## FCER2, Low affinity immunoglobulin epsilon Fc receptor in Homo sapiens

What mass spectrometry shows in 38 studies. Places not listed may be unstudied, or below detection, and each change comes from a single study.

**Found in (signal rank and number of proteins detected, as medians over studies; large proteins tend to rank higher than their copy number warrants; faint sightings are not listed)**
SD-1 cells	#910 of 5700 (1 study)
monocyte-derived dendritic cells	#580 of 2100 (1 study)
saliva	#490 of 1000 (1 study)
lymphoblastoid cells	#1000 of 3600 (2 studies, 930 to 1200)
urine	#820 of 1700 (8 studies, middle half 590 to 1200)
monocyte-derived mature dendritic cells	#1400 of 3900 (1 study)
tonsil	#1500 of 5000 (1 study)
SeAx cells	#1400 of 3500 (1 study)
HMy2.C1R cells	#2200 of 7700 (1 study)
chronic lymphocytic leukemia cells	#1800 of 4000 (2 studies, 1700 to 1800)
mature monocyte-derived dendritic cells	#1900 of 3800 (1 study)
monocyte-derived macrophages	#2100 of 4300 (3 studies, 2000 to 3100)
monocyte-derived mature dendritic cells (Homo sapiens with Human alphaherpesvirus 2)	#2000 of 3900 (1 study)
T cells	#2300 of 4000 (1 study)
mature monocyte-derived dendritic cells (Homo sapiens with human herpesvirus 2)	#2400 of 3800 (1 study)
mature monocyte-derived dendritic cells (Homo sapiens with human herpesvirus 1)	#2400 of 3800 (1 study)
SIG-M5 cells	#3400 of 5800 (1 study)
MOLM-13 cells	#3400 of 5800 (1 study)
T2 cells	#3100 of 4700 (1 study)
U937 cells	#3200 of 4900 (1 study)

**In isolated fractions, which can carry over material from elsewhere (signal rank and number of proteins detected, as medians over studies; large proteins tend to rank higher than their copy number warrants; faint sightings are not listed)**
EBV B lymphoblastoid cells, cell surface	#17 of 2700 (1 study)
P493-6 cells, membranes	#47 of 2700 (1 study)
B cells, cell surface (Homo sapiens with Human gammaherpesvirus 4)	#20 of 410 (1 study)
ARH-77 cells, cell surface	#53 of 2500 (1 study)
BJAB cells, cell surface	#140 of 940 (1 study)
B cells, cell surface	#95 of 380 (1 study)
RPMI 8226 cells, cell surface	#490 of 2900 (2 studies, 310 to 670)
TOM-1 cells, cell surface	#500 of 2300 (1 study)

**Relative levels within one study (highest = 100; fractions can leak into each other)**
EBV B lymphoblastoid cells cell surface 100, TOM-1 cells cell surface 4, BV-173 cells cell surface 1
SD-1 cells 100, MOLM-13 cells 12, SIG-M5 cells 11, MM1 cells 6, down to PL-21 cells 4
COG-LL-356h cells 100, CCRF-SB cells 82, MOLT-3 cells 15, Kasumi-10 cells 13, down to MOLT-13 cells 1

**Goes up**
primary B cells isolated from human peripheral blood and cultured; EBV infection (4 days) vs uninfected: 3.2x (n=3)
primary B cells isolated from human peripheral blood and cultured; EBV infection (7 days) vs uninfected: 3.7x (n=3)
primary B cells isolated from human peripheral blood and cultured; EBV infection (14 days) vs uninfected: 3.8x (n=3)
primary B cells isolated from human peripheral blood and cultured; EBV infection (28 days) vs uninfected: 4x (n=3)
primary chronic lymphocytic leukemia B cells from peripheral blood of patients, cultured ex vivo; 12 h after BCR stimulation vs before stimulation: 3.8x (n=6)
primary chronic lymphocytic leukemia B cells from peripheral blood of patients, cultured ex vivo; 24 h after BCR stimulation vs before stimulation: 7.4x (n=6)
primary chronic lymphocytic leukemia B cells from peripheral blood of patients, cultured ex vivo; 48 h after BCR stimulation vs before stimulation: 16x (n=6)
primary chronic lymphocytic leukemia B cells from peripheral blood of patients, cultured ex vivo; 96 h after BCR stimulation vs before stimulation: 8.3x (n=6)
CD34-positive hematopoietic stem cells from mobilized peripheral blood of healthy donors, expanded in vitro; 14 days on 2D polystyrene vs day 0: quantified only in 2D polystyrene (n=4)
human OCI-Ly18 diffuse large B cell lymphoma cells; EZH2 inhibitor vs DMSO: quantified only in EZH2 inhibitor (n=4)
human OCI-Ly18 diffuse large B cell lymphoma cells; DOT1L inhibitor plus EZH2 inhibitor vs DMSO: quantified only in Combination (n=4)
human OCI-Ly8 diffuse large B cell lymphoma cells; DOT1L inhibitor plus EZH2 inhibitor vs DMSO: quantified only in Combination (n=4)
human SU-DHL-6 diffuse large B cell lymphoma cells; DOT1L inhibitor vs DMSO: 1.9x (n=4)
human SU-DHL-6 diffuse large B cell lymphoma cells; EZH2 inhibitor vs DMSO: 1.7x (n=4)
PMA-differentiated human THP-1 macrophages; M2-like polarization (IL-4 + IL-13) vs M0 macrophages: quantified only in M2 (n=3)
human U1 promonocytic cells latently infected with HIV-1; prostratin vs untreated: 2.7x (n=3)
human U1 promonocytic cells latently infected with HIV-1; DON plus prostratin vs untreated: 2.5x (n=3)

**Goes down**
human KASUMI-10 acute lymphoblastic leukemia cells; triciribine (24 h) vs DMSO (24 h): 1.4x (n=4)
monocyte-derived myeloid cells from healthy human blood donors; CAF-induced MDSC vs immature dendritic cells: quantified only in Immature DC (n=3)
culture supernatant of human U937 cells; TNF plus Smac mimetic plus IDN-6556 (7 h) vs untreated: quantified only in untreated 7h (n=4)
culture supernatant of human U937 cells; IDN-6556 added to TNF plus Smac mimetic (7 h): quantified only in apoptosis 7h (n=4)